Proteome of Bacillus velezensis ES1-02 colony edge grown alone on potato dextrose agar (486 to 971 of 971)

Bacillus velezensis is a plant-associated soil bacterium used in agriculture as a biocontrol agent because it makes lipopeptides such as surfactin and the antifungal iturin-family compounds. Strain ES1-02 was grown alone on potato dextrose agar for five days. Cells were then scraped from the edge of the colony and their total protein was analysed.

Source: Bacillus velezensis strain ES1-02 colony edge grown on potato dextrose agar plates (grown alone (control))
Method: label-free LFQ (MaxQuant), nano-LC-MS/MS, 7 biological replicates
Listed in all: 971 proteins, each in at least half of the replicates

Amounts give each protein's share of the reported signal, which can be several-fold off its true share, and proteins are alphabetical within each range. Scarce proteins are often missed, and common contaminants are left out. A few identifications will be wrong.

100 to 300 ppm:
gene,protein
ackA,Acetate kinase
asd,Aspartate-semialdehyde dehydrogenase
baeD,Polyketide biosynthesis acyltransferase homolog BaeD
bshB2,Bacillithiol biosynthesis deacetylase BshB2
bshC,Putative cysteine ligase BshC
codY,Global transcriptional regulator CodY
coxB,Cytochrome c oxidase subunit 2
deoD,Purine nucleoside phosphorylase DeoD-type
engB,Probable GTP-binding protein EngB
fabF,3-oxoacyl-[acyl-carrier-protein] synthase 2
fumC,Fumarate hydratase class II
gmk,Guanylate kinase
guaA,GMP synthase [glutamine-hydrolyzing]
gudB,Glutamate dehydrogenase
hemY,Coproporphyrinogen III oxidase
menB,"1,4-dihydroxy-2-naphthoyl-CoA synthase"
mutL,DNA mismatch repair protein MutL
mutS2,Endonuclease MutS2
nrdR,Transcriptional repressor NrdR
obg,GTPase Obg
pknB,Non-specific serine/threonine protein kinase
polX,DNA-directed DNA polymerase
racA,Chromosome-anchoring protein RacA
RBAM_000130,Serine-type D-Ala-D-Ala carboxypeptidase
RBAM_003420,Acetylxylan esterase
RBAM_007670,DEAD/DEAH box helicase
RBAM_010520,Histidine phosphatase family protein
RBAM_011460,ABC transporter ATP-binding protein
RBAM_014180,2-dehydropantoate 2-reductase
RBAM_014310,YkyA family protein
RBAM_015290,Pseudouridine synthase
RBAM_015660,Asp23/Gls24 family envelope stress response protein
RBAM_020750,Tetratricopeptide repeat protein
RBAM_021280,Cytochrome c biogenesis protein
RBAM_024400,DUF1510 family protein
RBAM_025450,Sporulation protein
RBAM_027240,Rhodanese-like domain-containing protein
RBAM_028110,Flotillin family protein
RBAM_028560,Kinase
RBAM_029340,S9 family peptidase
RBAM_029700,Nucleotide excision repair endonuclease
RBAM_030370,Sigma-70 family RNA polymerase sigma factor
RBAM_030660,DsbA family protein
RBAM_032330,Phosphotransferase
RBAM_036560,Iron-hydroxamate ABC transporter substrate-binding protein
RBAM_037270,Cupin
RBAM_037780,YitT family protein
rsfS,Ribosomal silencing factor RsfS
serS,Serine--tRNA ligase
srfAA,Surfactin non-ribosomal peptide synthetase SrfAA
ssb,Single-stranded DNA-binding protein
sufU,Iron-sulfur cluster assembly scaffold protein SufU
topA,DNA topoisomerase 1
uvrA,UvrABC system protein A
uvrB,UvrABC system protein B
yabA,Replication initiation control protein YabA
zwf,Glucose-6-phosphate 1-dehydrogenase

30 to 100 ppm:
gene,protein
apt,Adenine phosphoribosyltransferase
argG,Argininosuccinate synthase
argS,Arginine--tRNA ligase
asnS,Asparagine--tRNA ligase
aspS,Aspartate--tRNA(Asp/Asn) ligase
bacC,Dihydroanticapsin 7-dehydrogenase
baeB,Probable polyketide biosynthesis zinc-dependent hydrolase BaeB
baeE,Polyketide biosynthesis protein BaeE
ccpA,Catabolite control protein A
chdC,Coproheme decarboxylase
coaA,Pantothenate kinase
coaBC,Coenzyme A biosynthesis bifunctional protein CoaBC
cobA,Uroporphyrinogen III methylase
cotJC,Spore coat protein CotJC
csaA,Chaperone CsaA
cysC,Adenylyl-sulfate kinase
dacA,Diadenylate cyclase
dat,D-alanine aminotransferase
def,Peptide deformylase
deoC,Deoxyribose-phosphate aldolase
der,GTPase Der
dltA,D-alanine--D-alanyl carrier protein ligase
dltB,Teichoic acid D-alanyltransferase
dltD,Protein DltD
efp,Elongation factor P
essB,Type VII secretion protein EssB
ezrA,Septation ring formation regulator EzrA
fabD,Malonyl CoA-acyl carrier protein transacylase
fabI,Enoyl-[acyl-carrier-protein] reductase
fabL,Enoyl-[acyl-carrier-protein] reductase FabL
fabZ,3-hydroxyacyl-[acyl-carrier-protein] dehydratase FabZ
fapR,Transcription factor FapR
fbp,"Fructose-1,6-bisphosphatase class 3"
ffh,Signal recognition particle protein
fni,Isopentenyl-diphosphate delta-isomerase
folB,"7,8-dihydroneopterin aldolase"
folD,Bifunctional protein FolD
ftsE,Cell division ATP-binding protein FtsE
galU,UTP--glucose-1-phosphate uridylyltransferase
glmM,Phosphoglucosamine mutase
glmS,Glutamine--fructose-6-phosphate aminotransferase [isomerizing]
glpX,"Fructose-1,6-bisphosphatase"
gltB,Glutamate synthase large subunit
glyS,Glycine--tRNA ligase beta subunit
hemL2,"Glutamate-1-semialdehyde 2,1-aminomutase 2"
hisB,Imidazoleglycerol-phosphate dehydratase
hisD,Histidinol dehydrogenase
hisS,Histidine--tRNA ligase
hprK,HPr kinase/phosphorylase
hslO,33 kDa chaperonin
ilvB,Acetolactate synthase
ilvD,Dihydroxy-acid dehydratase
ispF,"2-C-methyl-D-erythritol 2,4-cyclodiphosphate synthase"
lepB,Signal peptidase I
leuB,3-isopropylmalate dehydrogenase
leuC,3-isopropylmalate dehydratase large subunit
leuD,3-isopropylmalate dehydratase small subunit
ligA,DNA ligase
lutB,Lactate utilization protein B
map,Methionine aminopeptidase
metG,Methionine--tRNA ligase
mgsA,Methylglyoxal synthase
mmgD,Citrate synthase
mnmG,tRNA uridine 5-carboxymethylaminomethyl modification enzyme MnmG
modA,Molybdate ABC transporter substrate-binding protein
mtnN,5'-methylthioadenosine/S-adenosylhomocysteine nucleosidase
nadA,Quinolinate synthase
nadE,NH(3)-dependent NAD(+) synthetase
nfo,Probable endonuclease 4
nrdF,Ribonucleoside-diphosphate reductase subunit beta
pabB,"Aminodeoxychorismate synthase, component I"
parE,DNA topoisomerase 4 subunit B
pcrA,ATP-dependent DNA helicase
pfkA,ATP-dependent 6-phosphofructokinase
pgeF,Purine nucleoside phosphorylase
pheT,Phenylalanine--tRNA ligase beta subunit
polA,DNA polymerase I
polC,DNA polymerase III PolC-type
proB,Glutamate 5-kinase
pta,Phosphate acetyltransferase
purA,Adenylosuccinate synthetase
purB,Adenylosuccinate lyase
purT,Formate-dependent phosphoribosylglycinamide formyltransferase
queA,S-adenosylmethionine:tRNA ribosyltransferase-isomerase
RBAM_000210,LysM peptidoglycan-binding domain-containing protein
RBAM_000380,Cyclic di-AMP receptor DarA
RBAM_001080,Transcriptional regulator CtsR
RBAM_001310,Class I SAM-dependent methyltransferase
RBAM_001800,Iron-sulfur cluster carrier protein
RBAM_002040,Aspartate aminotransferase family protein
RBAM_002060,Zinc-binding dehydrogenase
RBAM_002290,YbbR-like domain-containing protein
RBAM_002760,Branched-chain-amino-acid aminotransferase
RBAM_003220,Glycine betaine/L-proline ABC transporter ATP-binding protein
RBAM_003480,Ferredoxin--NADP reductase 1
RBAM_003600,Peptidase S24
RBAM_003700,Aminotransferase class I/II-fold pyridoxal phosphate-dependent enzyme
RBAM_003760,Amino acid ABC transporter ATP-binding protein
RBAM_003920,Amino acid ABC transporter substrate-binding protein
RBAM_004160,Aldehyde dehydrogenase
RBAM_004270,HAD family phosphatase
RBAM_004680,SH3 domain-containing protein
RBAM_004890,Thioredoxin
RBAM_005090,RNA-binding transcriptional accessory protein
RBAM_006400,ABC-F family ATP-binding cassette domain-containing protein
RBAM_006600,TPM domain-containing protein
RBAM_006660,RlpA-like protein double-psi beta-barrel domain-containing protein
RBAM_006800,YIP1 family protein
RBAM_007030,CamS family sex pheromone protein
RBAM_007120,Diacylglycerol kinase
RBAM_007230,Probable transcriptional regulatory protein RBAM_007230
RBAM_007250,Spore coat protein CotJB
RBAM_007510,LTA synthase family protein
RBAM_007630,ABC-F family ATP-binding cassette domain-containing protein
RBAM_007660,ABC-F family ATP-binding cassette domain-containing protein
RBAM_007690,NADP-dependent oxidoreductase
RBAM_007710,General stress protein
RBAM_007830,Nitric oxide synthase oxygenase
RBAM_007860,DUF2639 domain-containing protein
RBAM_007910,YfmQ family protein
RBAM_007920,LTA synthase family protein
RBAM_008690,Glycosyltransferase family 2 protein
RBAM_008810,Thioredoxin-dependent thiol peroxidase
RBAM_009300,Flavodoxin family protein
RBAM_009350,ABC transporter ATP-binding protein
RBAM_009500,HAD family hydrolase
RBAM_009560,Glycerol-3-phosphate dehydrogenase
RBAM_009630,LysM peptidoglycan-binding domain-containing protein
RBAM_009660,SpoVR family protein
RBAM_009750,Anti-sigma factor
RBAM_010010,YheC/YheD family protein
RBAM_010060,Cof-type HAD-IIB family hydrolase
RBAM_010130,ABC transporter ATP-binding protein
RBAM_010480,YhfM-like domain-containing protein
RBAM_010820,SMC family ATPase
RBAM_010910,Fumarylacetoacetate hydrolase family protein
RBAM_010940,DUF2777 family protein
RBAM_011140,Esterase
RBAM_011360,ABC transporter ATP-binding protein
RBAM_011490,GNAT family N-acetyltransferase
RBAM_012300,UDP-glucosyltransferase
RBAM_012510,Helix-turn-helix transcriptional regulator
RBAM_012750,PDZ domain-containing protein
RBAM_013230,Anti-sigma factor domain-containing protein
RBAM_013750,SCP domain-containing protein
RBAM_013760,Serine-type D-Ala-D-Ala carboxypeptidase
RBAM_013850,"2,4-dienoyl-CoA reductase"
RBAM_014010,Sporulation protein
RBAM_014060,Molybdenum cofactor biosynthesis protein MoaE
RBAM_014100,ABC transporter ATP-binding protein
RBAM_014140,PTS fructose transporter subunit IIA
RBAM_014240,Gamma-glutamylcyclotransferase
RBAM_014380,SDR family NAD(P)-dependent oxidoreductase
RBAM_014390,SDR family NAD(P)-dependent oxidoreductase
RBAM_014410,Beta-lactamase family protein
RBAM_014530,Inositol monophosphatase family protein
RBAM_014610,Tat pathway signal sequence domain protein
RBAM_014700,UPF0358 protein RBAM_014700
RBAM_014850,YlbF family regulator
RBAM_015210,Pyridoxal phosphate homeostasis protein
RBAM_015670,DAK2 domain-containing protein
RBAM_016450,YlxR family protein
RBAM_016660,GntR family transcriptional regulator
RBAM_016750,Helix-turn-helix domain-containing protein
RBAM_016810,TIGR00282 family metallophosphoesterase
RBAM_016840,8-amino-7-oxononanoate synthase 1
RBAM_017000,SDR family NAD(P)-dependent oxidoreductase
RBAM_017020,Methyltransferase
RBAM_017040,Sporulation protein
RBAM_017150,YmzC-like protein
RBAM_017600,dUTP diphosphatase
RBAM_017640,Uncharacterized protein
RBAM_017680,UPF0291 protein RBAM_017680
RBAM_017820,FbpB family small basic protein
RBAM_018440,Non-ribosomal peptide synthetase
RBAM_018660,Replication termination protein
RBAM_018710,3-ketoacyl-ACP reductase
RBAM_018830,LXG domain-containing protein
RBAM_019310,Nitroreductase family protein
RBAM_019380,PDZ domain-containing protein
RBAM_019410,M15 family metallopeptidase
RBAM_020020,Virulence factor
RBAM_020110,Reverse transcriptase-like protein
RBAM_020320,Class I SAM-dependent RNA methyltransferase
RBAM_020520,Aminotransferase
RBAM_020740,UPF0302 protein RBAM_020740
RBAM_021220,D-3-phosphoglycerate dehydrogenase
RBAM_021970,3-hydroxyacyl-[acyl-carrier-protein] dehydratase
RBAM_021990,SDR family NAD(P)-dependent oxidoreductase
RBAM_022050,AMP-binding protein
RBAM_022310,Dihydrolipoamide acetyltransferase component of pyruvate dehydrogenase complex
RBAM_022410,Bifunctional 2-methylcitrate dehydratase/aconitate hydratase
RBAM_022590,TlyA family RNA methyltransferase
RBAM_022660,Asp23/Gls24 family envelope stress response protein
RBAM_022860,Rhodanese-like domain-containing protein
RBAM_023250,Phosphate import ATP-binding protein PstB
RBAM_023540,"Putative pyruvate, phosphate dikinase regulatory protein"
RBAM_024690,N-acetylmuramoyl-L-alanine amidase
RBAM_024750,Cation:proton antiporter regulatory subunit
RBAM_024960,UPF0735 ACT domain-containing protein RBAM_024960
RBAM_025600,Enoyl-CoA hydratase
RBAM_025890,Sigma-w pathway protein ysdB
RBAM_026500,Alpha/beta-type small acid-soluble spore protein
RBAM_026720,Type 1 glutamine amidotransferase
RBAM_026940,UPF0354 protein RBAM_026940
RBAM_026960,YtoQ family protein
RBAM_027320,Histidine kinase
RBAM_027350,ABC transporter ATP-binding protein
RBAM_027490,TIGR01212 family radical SAM protein
RBAM_027530,Alpha/beta hydrolase
RBAM_027660,DNA starvation/stationary phase protection protein
RBAM_027700,Carbonic anhydrase
RBAM_028280,Type 1 glutamine amidotransferase
RBAM_028470,Iron-containing alcohol dehydrogenase
RBAM_028510,Lrp/AsnC family transcriptional regulator
RBAM_028650,ABC transporter ATP-binding protein
RBAM_028900,(S)-benzoin forming benzil reductase
RBAM_029160,Ferredoxin--NADP reductase 2
RBAM_029370,Homoserine dehydrogenase
RBAM_029420,DUF1027 domain-containing protein
RBAM_029600,Ribonuclease
RBAM_029680,MerR family transcriptional regulator
RBAM_029890,Arsenate reductase family protein
RBAM_029910,Acetyl-CoA C-acetyltransferase
RBAM_029920,3-hydroxyacyl-CoA dehydrogenase
RBAM_030580,Stress protein
RBAM_030910,Alpha/beta fold hydrolase
RBAM_031590,Pyruvyl transferase
RBAM_031650,Polysaccharide biosynthesis protein
RBAM_031680,Helix-turn-helix domain-containing protein
RBAM_031760,DUF1433 domain-containing protein
RBAM_031990,Nucleotide-binding protein RBAM_031990
RBAM_032060,ABC transporter ATP-binding protein
RBAM_032220,GntR family transcriptional regulator
RBAM_032650,Signal transduction histidine-protein kinase/phosphatase DegS
RBAM_032710,Teichuronic acid biosynthesis protein TuaF
RBAM_033150,NAD(P)H-dependent oxidoreductase
RBAM_033450,UDP-glucose 6-dehydrogenase
RBAM_033550,YwpF-like family protein
RBAM_034090,Low molecular weight protein arginine phosphatase
RBAM_034330,(Fe-S)-binding protein
RBAM_034870,SDR family oxidoreductase
RBAM_035260,Bifunctional hydroxymethylpyrimidine kinase/phosphomethylpyrimidine kinase
RBAM_035300,Transcription antiterminator
RBAM_035330,LLM class flavin-dependent oxidoreductase
RBAM_035940,Catalase
RBAM_036190,"1,3-1,4-beta-D-glucan 4-glucanohydrolase"
RBAM_036340,Universal stress protein
RBAM_037220,Aspartate phosphatase
RBAM_037280,ABC-F family ATP-binding cassette domain-containing protein
RBAM_037590,Cyclic-di-AMP phosphodiesterase
RBAM_037760,Nitroreductase family protein
RBAM_037930,Glyoxalase/bleomycin resistance/extradiol dioxygenase family protein
RBAM_038070,ParB/RepB/Spo0J family partition protein
RBAM_38810,Uncharacterized protein
rbfA,Ribosome-binding factor A
rho,Transcription termination factor Rho
rnr,Ribonuclease R
rocA,1-pyrroline-5-carboxylate dehydrogenase
rpiB,Ribose 5-phosphate isomerase B
rpoE,Probable DNA-directed RNA polymerase subunit delta
rqcH,Rqc2 homolog RqcH
rsiW,Anti-sigma-W factor RsiW
rsmB,16S rRNA m5C967 methyltransferase
rsmH,Ribosomal RNA small subunit methyltransferase H
rsmI,Ribosomal RNA small subunit methyltransferase I
safA,SafA/ExsA family spore coat assembly protein
sbcD,Nuclease SbcCD subunit D
sdhB,Succinate dehydrogenase iron-sulfur subunit
sepF,Cell division protein SepF
sigF,RNA polymerase sigma factor
smc,Chromosome partition protein Smc
speB,Agmatinase
speH,S-adenosylmethionine decarboxylase proenzyme
spo0F,Sporulation initiation phosphotransferase Spo0F
spoIID,Stage II sporulation protein D
spoIIE,Stage II sporulation protein E
spoIIID,Sporulation transcriptional regulator SpoIIID
tlp,"Small, acid-soluble spore protein Tlp"
topB,DNA topoisomerase 3
trmFO,Methylenetetrahydrofolate--tRNA-(uracil-5-)-methyltransferase TrmFO
tyrS,Tyrosine--tRNA ligase
udk,Uridine kinase
upp,Uracil phosphoribosyltransferase
whiA,Probable cell division protein WhiA
xseB,Exodeoxyribonuclease 7 small subunit
yabP,Sporulation protein YabP
yfkAB,Radical SAM/CxCxxxxC motif protein YfkAB
yhaM,3'-5' exoribonuclease YhaM

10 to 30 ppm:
gene_name,description
abc-f,Ribosome protection protein VmlR
aspA,Aspartate ammonia-lyase
cshB,DEAD-box ATP-dependent RNA helicase CshB
dnaN,Beta sliding clamp
era,GTPase Era
gntK,Gluconokinase
gpsA,Glycerol-3-phosphate dehydrogenase [NAD(P)+]
hemB,Delta-aminolevulinic acid dehydratase
lepA,Elongation factor 4
mazG,Nucleoside triphosphate pyrophosphohydrolase
mntR,HTH-type transcriptional regulator MntR
mtaB,tRNA (N(6)-L-threonylcarbamoyladenosine(37)-C(2))-methylthiotransferase MtaB
nrdE,Ribonucleoside-diphosphate reductase
pheS,Phenylalanine--tRNA ligase alpha subunit
proA,Gamma-glutamyl phosphate reductase
pyrH,Uridylate kinase
radA,DNA repair protein RadA
RBAM_000190,Deoxynucleoside kinase
RBAM_000460,AbrB/MazE/SpoVT family DNA-binding domain-containing protein
RBAM_000480,YchF/TatD family DNA exonuclease
RBAM_000530,Protein Veg
RBAM_001090,UVR domain-containing protein
RBAM_002150,beta-N-acetylhexosaminidase
RBAM_002660,Yeast cell wall synthesis Kre9/Knh1-like N-terminal domain-containing protein
RBAM_003050,DUF4901 domain-containing protein
RBAM_003510,Nitrite reductase large subunit
RBAM_003900,LLM class flavin-dependent oxidoreductase
RBAM_004400,Acyl--CoA ligase
RBAM_005550,DinB family protein
RBAM_007040,Phosphotransferase enzyme family protein
RBAM_007240,Spore coat associated protein CotJA
RBAM_008840,Nucleotidyltransferase-like domain-containing protein
RBAM_009280,HlyD family secretion protein
RBAM_009310,Uncharacterized protein
RBAM_009770,1-acyl-sn-glycerol-3-phosphate acyltransferase
RBAM_009780,HlyC/CorC family transporter
RBAM_010140,ABC transporter permease
RBAM_010310,Amidohydrolase
RBAM_010460,SDR family oxidoreductase
RBAM_011080,DegV family protein
RBAM_011370,Dipeptide ABC transporter ATP-binding protein
RBAM_011600,UPF0738 protein RBAM_011600
RBAM_012360,DUF1641 domain-containing protein
RBAM_012470,Autolysin
RBAM_013770,Histidine kinase
RBAM_013960,N-acetyldiaminopimelate deacetylase
RBAM_014040,Molybdopterin molybdenumtransferase
RBAM_014340,SDR family NAD(P)-dependent oxidoreductase
RBAM_014350,SDR family NAD(P)-dependent oxidoreductase
RBAM_014360,SDR family NAD(P)-dependent oxidoreductase
RBAM_014400,Alpha/beta fold hydrolase
RBAM_014490,Aminotransferase class I/II-fold pyridoxal phosphate-dependent enzyme
RBAM_014670,PhoH family protein
RBAM_014910,Endopeptidase La
RBAM_014960,Uncharacterized N-acetyltransferase RBAM_014960
RBAM_014970,2-dehydropantoate 2-reductase
RBAM_015450,Sirohydrochlorin chelatase
RBAM_016860,Master regulator for biofilm formation
RBAM_016960,Enoyl-CoA hydratase/isomerase
RBAM_016970,Enoyl-CoA hydratase
RBAM_017200,NUDIX domain-containing protein
RBAM_017240,Aminotransferase class I/II-fold pyridoxal phosphate-dependent enzyme
RBAM_018140,Glucuronoxylanase
RBAM_018380,AMP-binding protein
RBAM_019030,Bacterial Pleckstrin homology domain-containing protein
RBAM_019300,Winged helix-turn-helix transcriptional regulator
RBAM_019870,MarR family transcriptional regulator
RBAM_020700,Menaquinol-cytochrome c reductase cytochrome b/c subunit
RBAM_021600,Purine nucleoside phosphorylase
RBAM_022010,SDR family NAD(P)-dependent oxidoreductase
RBAM_022020,KR domain-containing protein
RBAM_022030,SDR family NAD(P)-dependent oxidoreductase
RBAM_022040,SDR family oxidoreductase
RBAM_022070,D-fructose-6-phosphate amidotransferase
RBAM_023430,DUF2624 domain-containing protein
RBAM_023490,tRNA (Adenine-N(1))-methyltransferase
RBAM_023640,PhoH family protein
RBAM_024240,LysR family transcriptional regulator
RBAM_024350,Bifunctional cystathionine gamma-lyase/homocysteine desulfhydrase
RBAM_024450,U32 family peptidase
RBAM_025420,Phosphoesterase
RBAM_025580,Electron transfer flavoprotein subunit alpha/FixB family protein
RBAM_025590,Electron transfer flavoprotein subunit beta/FixA family protein
RBAM_025610,TetR/AcrR family transcriptional regulator
RBAM_025870,Endo-alpha-(1->5)-L-arabinanase
RBAM_025980,HAD family hydrolase
RBAM_026150,Response regulator transcription factor
RBAM_026410,Class I SAM-dependent methyltransferase
RBAM_026920,DNA translocase FtsK
RBAM_027340,ABC transporter permease
RBAM_028460,Iron-containing alcohol dehydrogenase
RBAM_028830,Nicotinate phosphoribosyltransferase
RBAM_029830,Methionine import ATP-binding protein MetN
RBAM_029900,Acyl-CoA dehydrogenase
RBAM_030680,Copper-exporting P-type ATPase
RBAM_030850,GNAT family N-acetyltransferase
RBAM_031310,Sugar-binding transcriptional regulator
RBAM_031540,Aminotransferase class I/II-fold pyridoxal phosphate-dependent enzyme
RBAM_031660,Non-specific protein-tyrosine kinase
RBAM_032370,Swarming motility protein SwrAA
RBAM_033000,NlpC/P60 family protein
RBAM_033440,DUF1963 domain-containing protein
RBAM_034880,Aminotransferase
RBAM_38700,YpzI family protein
recN,DNA repair protein RecN
ribBA,Riboflavin biosynthesis protein RibBA
rnpA,Ribonuclease P protein component
rpsZ,Small ribosomal subunit protein uS14B
rsbW,Serine-protein kinase RsbW
secY,Protein translocase subunit SecY
serC,Phosphoserine aminotransferase
spx,Global transcriptional regulator Spx
spxH,DsbA family protein
sspL,"Small, acid-soluble spore protein L"
sspN,"Small, acid-soluble spore protein N"
sufS,Cysteine desulfurase
ureB,Urease subunit beta
ureC,Urease subunit alpha
ypdA,YpdA family putative bacillithiol disulfide reductase
yrrT,Uncharacterized methyltransferase RBAM_024380

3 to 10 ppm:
gene,description
disA,DNA integrity scanning protein DisA
lexA,LexA repressor
metC,Cystathionine beta-lyase
murA,UDP-N-acetylglucosamine 1-carboxyvinyltransferase
pcp,Pyrrolidone-carboxylate peptidase
pth,Peptidyl-tRNA hydrolase
RBAM_004010,Tetratricopeptide repeat protein
RBAM_006990,FMN-binding glutamate synthase family protein
RBAM_009470,Pseudouridine synthase
RBAM_011570,Thiol management oxidoreductase
RBAM_011610,GTP pyrophosphokinase family protein
RBAM_017250,MerR family transcriptional regulator
RBAM_019140,VWA domain-containing protein
RBAM_020440,Spore protein
RBAM_022000,SDR family NAD(P)-dependent oxidoreductase
RBAM_028170,HTH-type transcriptional regulator
RBAM_028440,NAD(P)H-dependent oxidoreductase
ytkD,Nucleoside triphosphatase YtkD

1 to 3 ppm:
gene,protein_name
RBAM_023460,YqfQ-like protein
RBAM_029020,Isochorismatase